== Anaerostipes caccae proteome response to deoxycholic acid in monoculture ==

Deoxycholic acid is a hydrophobic secondary bile acid that damages bacterial membranes and DNA, and it inhibits many Gram-positive gut bacteria. Anaerostipes caccae was grown alone, anaerobically in yeast-hemin brain heart infusion medium, either with deoxycholic acid or without any bile acid. Cell pellets were taken after six hours and compared by label-free proteomics.

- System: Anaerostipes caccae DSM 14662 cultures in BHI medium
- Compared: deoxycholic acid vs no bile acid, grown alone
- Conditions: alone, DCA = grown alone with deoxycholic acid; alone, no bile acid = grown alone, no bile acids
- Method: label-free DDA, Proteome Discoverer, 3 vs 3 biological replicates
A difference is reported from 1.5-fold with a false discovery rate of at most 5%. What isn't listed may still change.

Of 682 proteins compared, 19 were higher and 22 lower in “alone, DCA” than in “alone, no bile acid”.

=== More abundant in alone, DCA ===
id	accession	description	fold_change	same_direction_in
WP_006566678.1	WP_006566678.1	hypothetical protein	9.4x	3/3
gltD_4	WP_006565480.1	FAD-dependent oxidoreductase	8.3x	3/3
gpsA_2	WP_006565482.1	glycerol-3-phosphate dehydrogenase	7.6x	3/3
lhgO	WP_006565479.1	NAD(P)/FAD-dependent oxidoreductase	7x	3/3
cspA	WP_022260655.1	cold-shock protein	5.4x	3/3
WP_006565481.1	WP_006565481.1	DUF1667 domain-containing protein	5x	3/3
dnaK_1	WP_006567283.1	molecular chaperone DnaK	2.8x	3/3
ldh	WP_009290398.1	L-lactate dehydrogenase	2.8x	3/3
WP_009289077.1	WP_009289077.1	transketolase	2.7x	3/3
aspS_1	WP_006566839.1	aspartate--tRNA ligase	2.2x	3/3
groL	WP_006568088.1	chaperonin GroEL	2.2x	3/3
fabV	WP_006566698.1	trans-2-enoyl-CoA reductase family protein	2.1x	3/3
fabF	WP_006568465.1	beta-ketoacyl-ACP synthase II	2.1x	3/3
WP_022260797.1	WP_022260797.1	pyruvate kinase	2x	3/3
WP_009288962.1	WP_009288962.1	Cof-type HAD-IIB family hydrolase	1.9x	3/3
WP_009289827.1	WP_009289827.1	nitrite/sulfite reductase	1.9x	3/3
WP_009289418.1	WP_009289418.1	butyryl-CoA:acetate CoA-transferase	1.7x	3/3
dmdA_1	WP_009289465.1	hydratase	1.7x	3/3
WP_009289957.1	WP_009289957.1	3-oxoacyl-[acyl-carrier-protein] reductase	1.7x	3/3

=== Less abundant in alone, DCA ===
id	accession	name	fold_change	same_direction_in
iolG	WP_009289360.1	inositol 2-dehydrogenase	83x	2/2
iolE	WP_009289344.1	myo-inosose-2 dehydratase	36x	3/3
WP_006568694.1	WP_006568694.1	PTS sugar transporter subunit IIB	30x	3/3
WP_009290960.1	WP_009290960.1	triose-phosphate isomerase	19x	3/3
WP_009290959.1	WP_009290959.1	YjbQ family protein	16x	3/3
yjjN_2	WP_006568695.1	alcohol dehydrogenase catalytic domain-containing protein	9.6x	3/3
srlE_2	WP_006565779.1	glucitol/sorbitol-specific PTS transporter subunit IIBC	9.1x	3/3
WP_039930519.1	WP_039930519.1	SDR family oxidoreductase	9x	3/3
spoVG_1	WP_006567998.1	septation regulator SpoVG	6.9x	3/3
WP_009290003.1	WP_009290003.1	PTS glucose transporter subunit IIA	4.2x	3/3
WP_225103662.1	WP_225103662.1	MBL fold metallo-hydrolase	2.9x	3/3
pflB	WP_006568412.1	formate C-acetyltransferase	2.6x	3/3
WP_009291217.1	WP_009291217.1	glutamate synthase subunit beta	2.2x	3/3
rpsJ	WP_009289945.1	30S ribosomal protein S10	1.8x	3/3
rplQ	WP_006568513.1	50S ribosomal protein L17	1.8x	3/3
abrB_2	WP_006567976.1	AbrB/MazE/SpoVT family DNA-binding domain-containing protein	1.8x	3/3
rpmC	WP_006568493.1	50S ribosomal protein L29	1.7x	3/3
WP_022260852.1	WP_022260852.1	PTS sugar transporter subunit IIB	1.7x	3/3
dagK	WP_009289211.1	diacylglycerol kinase family lipid kinase	1.7x	3/3
rplU	WP_006566700.1	50S ribosomal protein L21	1.6x	3/3
rplT	WP_006569063.1	50S ribosomal protein L20	1.6x	3/3
purF_1	WP_006567711.1	amidophosphoribosyltransferase	1.5x	3/3

The strongest decreases are in inositol catabolism (inositol 2-dehydrogenase and myo-inosose-2 dehydratase) and in several sugar phosphotransferase transporters. The chaperones DnaK and GroEL, a cold-shock protein and the fatty acid synthesis enzymes FabF and FabV rise, which fits protein-folding stress and remodelling of membrane lipids. Ribosomal proteins tend slightly downward.